## Myo1g (Unconventional myosin-Ig), Mus musculus

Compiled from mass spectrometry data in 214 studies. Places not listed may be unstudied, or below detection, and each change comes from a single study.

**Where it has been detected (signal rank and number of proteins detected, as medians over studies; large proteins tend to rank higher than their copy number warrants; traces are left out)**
* induced regulatory T cells  #76 of 3800 (1 study)
* bone marrow inflammatory monocytes  #180 of 6700 (1 study)
* activated CD4+ T cells  #160 of 4600 (2 studies, 130 to 180)
* bone marrow monocytes  #180 of 4100 (1 study)
* naive CD4+ T cells  #190 of 3500 (4 studies, 70 to 410)
* cytotoxic T cells  #270 of 6600 (5 studies, 200 to 310)
* T-cell blasts  #220 of 4100 (1 study)
* spleen B cells  #260 of 5900 (2 studies, 250 to 270)
* dendritic cells  #81 of 560 (1 study)
* naive CD8+ T cells  #280 of 4700 (2 studies, 230 to 330)
* tendon  #200 of 2300 (1 study)
* AML cells  #320 of 5600 (1 study)
* alveolar macrophages  #270 of 4000 (1 study)
* activated B cells  #370 of 7800 (2 studies, 340 to 410)
* blood myeloid cells  #340 of 6000 (1 study)
* Th17 cells  #300 of 4600 (2 studies, 250 to 350)
* preosteoclasts  #360 of 5600 (1 study)
* lineage-negative bone marrow cells  #320 of 4000 (1 study)
* lymph node T cells  #420 of 7000 (1 study)
* T cells  #360 of 5100 (4 studies, 200 to 960)
* B cells  #400 of 6000 (3 studies, 220 to 460)
* lung neutrophils  #340 of 4000 (2 studies, 230 to 450)
* dorsal root ganglion macrophages  #230 of 1900 (1 study)
* CD4+ T cells  #430 of 6100 (9 studies, middle half 400 to 500)
* Th2 cells  #490 of 7200 (2 studies, 360 to 610)
* γδT17 cells  #450 of 6100 (1 study)
* CD8+ T cells  #470 of 6500 (15 studies, middle half 360 to 610)
* bone marrow neutrophils  #370 of 3700 (4 studies, 200 to 620)
* Hoxb8-derived neutrophils  #400 of 3900 (1 study)
* spinal cord macrophages  #600 of 8400 (1 study)
* spleen T cells  #390 of 3300 (1 study)
* bone marrow-derived dendritic cells  #370 of 2900 (2 studies, 210 to 520)
* peritoneal exudate cells  #480 of 4700 (1 study)
* liver-recruited macrophages  #500 of 4600 (1 study)
* natural killer cells  #510 of 4600 (2 studies, 470 to 540)
* blood basophils  #460 of 3700 (1 study)
* peritoneal mast cells  #530 of 4700 (1 study)
* blood progenitor cells  #800 of 8300 (1 study)
* activated splenocytes  #640 of 5000 (1 study)
* bone marrow-derived macrophages  #550 of 3600 (13 studies, middle half 420 to 900)
* peritoneal macrophages  #800 of 6800 (1 study)
* splenic CD4+ T cells  #400 of 1700 (1 study)
* bone marrow-derived dendritic cells (Mus musculus with Murine coronavirus)  #510 of 2600 (1 study)
* hepatocellular carcinoma tumor  #340 of 1100 (1 study)
* bone marrow  #690 of 4400 (4 studies, 410 to 1200)
* Hoxb8-derived macrophages  #780 of 5100 (2 studies, 540 to 1000)
* osteoclasts  #640 of 3400 (1 study)
* monocytic MDSCs  #480 of 1900 (1 study)
* MutuDC cells  #900 of 6400 (1 study)
* bone marrow pro/pre-B cells  #740 of 4200 (1 study)
* gonadal white adipocytes  #1000 of 7600 (1 study)
* splenic red pulp macrophages  #940 of 6400 (1 study)
* thymus  #1100 of 7800 (3 studies, 1000 to 1400)
* hematopoietic progenitor cells  #990 of 6600 (1 study)
* marginal zone B cells  #880 of 4900 (1 study)
* splenic marginal zone B cells  #880 of 4900 (1 study)
* IMG microglial cells  #1100 of 7700 (2 studies, 1100 to 1200)
* calvaria  #890 of 4600 (1 study)
* leukemia stem cells  #1000 of 6100 (2 studies, 820 to 1200)
* spleen  #1100 of 6300 (12 studies, middle half 710 to 1600)
* Hoxb8-FL cells  #690 of 2600 (1 study)
* Hoxb8 progenitor cells  #940 of 4800 (1 study)
* pelvis  #1100 of 6100 (1 study)
* forearm bone  #1100 of 6400 (1 study)
* femur  #1200 of 6200 (1 study)
* activated T cells  #730 of 2300 (1 study)
* mast cells  #1200 of 6600 (1 study)
* immortalized bone marrow-derived macrophages  #1100 of 4400 (5 studies, 890 to 1600)
* hematopoietic stem cells  #1200 of 4900 (2 studies, 530 to 1900)
* synovial fluid  #780 of 2000 (1 study)
* bone marrow-derived macrophages (Mus musculus with Mycobacterium avium)  #880 of 2100 (1 study)
* fetal liver HSPCs  #1200 of 3800 (1 study)
* immortalized macrophages  #1200 of 3400 (2 studies, 1100 to 1300)
* preMegE bone marrow progenitors  #1300 of 4200 (1 study)
* Ba/F3 cells  #1400 of 4900 (3 studies, 940 to 2000)
* RAW264.7 cells  #1600 of 5100 (4 studies, 1200 to 2700)
* cultured microglia  #1900 of 7000 (1 study)
* pre-B cells  #1300 of 3000 (2 studies, 1200 to 1400)
* BMA3.1A7 cells  #1800 of 5500 (1 study)
* J774A.1 cells  #1900 of 5900 (1 study)
* MH22a cells  #2000 of 6300 (1 study)
* N9 microglia  #2000 of 6300 (1 study)
* kidney abscess (Mus musculus with Staphylococcus aureus)  #1200 of 2100 (1 study)
* BV-2 cells  #2100 of 6100 (4 studies, 1200 to 3000)
* lung tumor  #2100 of 5500 (1 study)
* cecal submucosal edema  #1400 of 2100 (1 study)
* ileum  #2500 of 6100 (1 study)
* colon (Mus musculus with Citrobacter rodentium)  #2200 of 4700 (1 study)
* NIH-3T3 cells  #2700 of 6800 (1 study)
* lung  #2700 of 6300 (13 studies, middle half 2000 to 3800)
* preCFU-E bone marrow progenitors  #2300 of 4400 (1 study)
* skin  #1700 of 2600 (1 study)
* colon  #3700 of 8800 (3 studies, 3500 to 4900)
* epididymal white adipose tissue  #3200 of 6200 (3 studies, 2200 to 4900)
* visceral adipose tissue  #3900 of 8700 (1 study)
* subcutaneous white adipose tissue  #3300 of 6100 (3 studies, 3100 to 3600)
* adipose tissue  #3500 of 6500 (1 study)
* diaphragm  #3400 of 6100 (1 study)
* microglia  #3600 of 6600 (6 studies, 730 to 5400)
* liver  #3800 of 7200 (6 studies, 2300 to 4700)
* sciatic nerve  #3700 of 6700 (2 studies, 3000 to 4400)
* paw skin  #4100 of 6900 (2 studies, 4000 to 4100)
* subcutaneous adipose tissue  #4600 of 8700 (1 study)
* distal colon  #3900 of 6000 (1 study)
* proximal colon  #4000 of 5900 (1 study)
* brown adipose tissue  #4500 of 6600 (2 studies, 3600 to 5400)
* colon epithelial cells  #4800 of 7700 (1 study)
* gonadal adipose tissue  #4400 of 6400 (1 study)
* embryonic fibroblasts  #5400 of 8800 (1 study)
* stomach  #5300 of 7700 (1 study)
* glomeruli  #6400 of 9700 (1 study)

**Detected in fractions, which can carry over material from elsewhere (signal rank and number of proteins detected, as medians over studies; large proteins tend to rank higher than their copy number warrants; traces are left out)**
* T-cell blasts, T-cell immunological synaptosomes  #10 of 3300 (1 study)
* splenic dendritic cells, plasma membrane  #14 of 1400 (1 study)
* cytotoxic T cells, extracellular vesicles  #44 of 1100 (2 studies, 33 to 55)
* T-cell blasts, exosomes  #81 of 3100 (1 study)
* induced regulatory T cells, cell surface  #99 of 2400 (1 study)
* spleen, integral membranes  #97 of 2200 (1 study)
* macrophages, ribosomes  #98 of 1400 (1 study)
* T cells, extracellular vesicles  #67 of 620 (1 study)
* COPI vesicles  #95 of 560 (1 study)
* bone marrow, membranes  #470 of 8500 (1 study)
* bone marrow-derived macrophages, phagosomes  #300 of 2100 (1 study)
* striatum, synaptic membranes  #530 of 3000 (1 study)
* hippocampus, synaptic membranes  #530 of 2900 (1 study)
* lung, integral membranes  #480 of 2200 (1 study)
* bone marrow-derived dendritic cells, phagosomes  #530 of 2300 (1 study)
* bone marrow neutrophils, neutrophil extracellular traps  #1400 of 4600 (1 study)
* bone marrow, cytoplasm  #1800 of 7300 (1 study)

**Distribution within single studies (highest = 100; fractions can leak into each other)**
* thymus 100, spleen 98
* cultured microglia 100, BV-2 cells 46, microglia 15
* spleen 100, bone marrow 94, lung 34, subcutaneous white adipose tissue 16, down to large intestine 9

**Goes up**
* 10 months vs 1 month old, wild type — crude synaptic vesicle fraction from brains of mice — 1.9-fold (n=3)
* DSS colitis day 80 vs healthy — decellularized extracellular matrix of colon from mice — 1.6-fold (n=5)
* treated vs untreated — distal colon of mice — 2.4-fold (n=8)
* 4 weeks high-fat diet then 4 weeks chow vs 8 weeks regular chow — epididymal visceral white adipose tissue of mice — 7.4-fold (n=5)
* medium from Atg7 knockout adipocytes vs medium from wild type adipocytes, both on high-fat diet — medium conditioned for 24 h by gonadal white adipose tissue adipocytes from high-fat-diet-fed mice — 1.7-fold (n=4)
* day 4 neutrophils vs day 0 progenitors, control cells — neutrophils differentiated from mouse Hoxb8 cells for 4 days vs mouse Hoxb8 cell-derived progenitors, before differentiation — 3-fold (n=3)
* liver-specific Uox knockout vs control — kidney of mice with hepatocyte-specific Uox deletion and control mice — 3.7-fold (n=6)
* CDAHFD vs regular chow — liver of mice — 2.7-fold (n=6)
* HCC recurrence vs no recurrence — distant normal liver tissue of mice with hepatocellular carcinoma — 1.9-fold (n=7)
* fast food-mimicking diet vs low-fat diet, both at 22 °C for 24 weeks — liver of adult male mice — 3.3-fold (n=6)
* bleomycin vs saline, in Vcan heterozygous mice — lung tissue of mice — 5.4-fold (n=3)
* CpG vs mock — MutuDC dendritic cell line from mouse — 2.7-fold (n=3)
* bafilomycin A1 vs mock — MutuDC dendritic cell line from mouse — 1.6-fold (n=3)
* cerulein-induced acute pancreatitis vs sham — pancreas of mice — 2.7-fold (n=6)
* treated vs untreated — proximal colon of mice — 2.6-fold (n=8)
* IFN-γ activation vs resting — phagosomes isolated from RAW264.7 mouse macrophages — 2.1-fold (n=3)
* spared nerve injury vs sham surgery, 14 days after — sciatic nerve of 4-week-old male mice — 1.5-fold (n=6)
* old vs young — back skin of mice — 1.4-fold (n=4)
* imiquimod with vehicle gel vs vehicle gel only — back skin of adult mice — 1.7-fold (n=6)
* 4 weeks vs 1 week of age — spleen of C57BL/6J mice — 2.6-fold (n=10)
* smooth muscle-specific LRP1 knockout vs wild type — superior mesenteric artery of 14-week-old mice — quantified only in LRP1 knockout (n=4)
* pathogenic Th2 (TSLP + anti-GITR) vs classical Th2 polarisation, in HDAC1 knockout cells — in vitro polarised CD4+ T cells from spleen and lymph nodes of mice — 1.3-fold (n=4)
* high-fat diet vs control diet — visceral white adipose tissue of adult male C57BL/6 mice — 6.3-fold (n=6)

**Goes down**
* activated vs naive — primary B cells from mouse lymph nodes — 1.9-fold (n=3)
* anti-IgM + IL-4 (40 h) vs naive — B cells purified from lymph nodes of adult C57BL/6 mice — 1.5-fold (n=3)
* CD3/CD28 stimulation for 48 h vs not stimulated, Foxk1 knockout — CD8+ T cells from wild-type mice — 1.6-fold (n=4)
* high-fat diet-induced obesity vs chow-fed control — inguinal white adipose tissue of adult male C57BL/6J mice — 2.7-fold (n=5)
* 4 weeks vs 1 week of age — liver of C57BL/6J mice — quantified only in 1 week (n=10)
* IL-4 vs untreated — cultured primary mouse mast cells — 1.8-fold (n=4)
* IgE and IL-4 vs untreated — cultured primary mouse mast cells — 1.9-fold (n=4)
* APP NL-G-F knock-in vs wild type, 12 months old — CD11b-positive microglia isolated from cerebrum of mice — 2.1-fold (n=3)
* 24 h activation with anti-CD3/CD28 vs resting, young mice — naive CD4+ T cells purified from spleens of mice — 2.1-fold (n=3)
* cold (5 °C) vs thermoneutral (30 °C), 3 weeks — subcutaneous white adipose tissue of male C57BL/6J mice — 2.1-fold (n=5)

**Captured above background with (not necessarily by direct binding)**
* PI(3,4,5)P3 beads vs control beads — PIP-bead pull-downs from mouse CD4+ T cells — 8.4-fold (n=2)
* PI(4,5)P2 beads vs control beads — PIP-bead pull-downs from mouse CD4+ T cells — 8.4-fold (n=2)

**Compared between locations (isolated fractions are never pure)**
* abscess vs cortex, 4 days post infection — Mus musculus — quantified only in Abscess 4 dpi (n=3)
* lung vs liver, ZT7 — Mus musculus nuclear extract — 7-fold higher (n=3)
* lung vs liver, ZT10 — Mus musculus nuclear extract — 7.2-fold higher (n=3)
* pDC vs cDC1 — Mus musculus — 1.7-fold lower (n=4)
* pDC vs cDC2 — Mus musculus — 1.9-fold lower (n=4)
* preCFU-E vs preMegE, both wild type — Mus musculus — 2.8-fold lower (n=3)
* TIS vs parental cell lysate — Mus musculus T-cell blasts — 27-fold higher (n=3)
* exosomes vs parental cell lysate — Mus musculus T-cell blasts — 7.9-fold higher (n=3)
* TIS vs parental cell lysate — Mus musculus T-cell blasts — 16-fold higher (n=3)
* exosomes vs parental cell lysate — Mus musculus T-cell blasts — 13-fold higher (n=3)

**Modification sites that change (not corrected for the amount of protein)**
* S544 phosphorylation (Q5SUA5): EPO vs untreated, wild-type JAK2 — mouse Ba/F3 pro-B cells expressing JAK2 — 2.1-fold higher (n=4)
* S998 phosphorylation (Q5SUA5): EPO vs untreated, wild-type JAK2 — mouse Ba/F3 pro-B cells expressing JAK2 — quantified only in WT EPO (n=4)
* S998 phosphorylation (Q5SUA5): ruxolitinib and EPO vs EPO alone, wild-type JAK2 — mouse Ba/F3 pro-B cells expressing JAK2 — quantified only in WT EPO (n=4)